**Plasma sphingomyelins and ceramides of Ldlr-/- mice on a cis-unsaturated high-fat diet**

LDL-receptor-deficient mice develop high blood cholesterol and atherosclerosis on fatty diets. Here they were fed for 16 weeks a 60% fat diet whose fat came from lard and olive oil, which is rich in cis monounsaturated fatty acids. Before blood was taken they received heavy water (D2O) so that newly made sphingolipids would carry deuterium. Sphingomyelins, ceramides and dihydroceramides were then measured in plasma by liquid chromatography–mass spectrometry.

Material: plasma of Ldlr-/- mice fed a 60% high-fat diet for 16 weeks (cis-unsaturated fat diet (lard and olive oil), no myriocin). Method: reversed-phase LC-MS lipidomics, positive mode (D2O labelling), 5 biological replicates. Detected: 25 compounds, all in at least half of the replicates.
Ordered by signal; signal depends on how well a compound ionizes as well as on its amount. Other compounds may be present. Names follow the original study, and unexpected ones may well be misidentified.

* SM 42:2;O2
* SM 34:1;O2
* SM 40:1;O2
* SM 42:1;O2
* SM 40:2;O2
* SM 34:2;O2
* SM 42:3;O2
* SM 36:1;O2
* SM 38:1;O2
* SM 36:2;O2
* SM 34:0;O2
* SM 32:1;O2
* Cer 18:1;O2/24:1
* Cer 18:1;O2/24:0
* Cer 18:1;O2/22:0
* SM 38:2;O2
* SM 40:3;O2
* SM 36:3;O2
* Cer 18:1;O2/23:0
* Cer 18:0;O2/24:0
* Cer 18:0;O2/22:0
* Cer 18:0;O2/23:0
* Cer 18:0;O2/24:1
* SM 38:3;O2
* SM 34:3;O2

Sphingomyelins dominate the list, led by SM 42:2;O2 and SM 34:1;O2, which in mouse plasma usually correspond to a sphingosine base carrying nervonic (24:1) or palmitic (16:0) acid. Ceramides and dihydroceramides (the Cer 18:0;O2 species, which lack the sphingoid-base double bond) sit much lower. Sphingomyelins and ceramides were quantified against different reference standards, so comparisons between the two classes are approximate.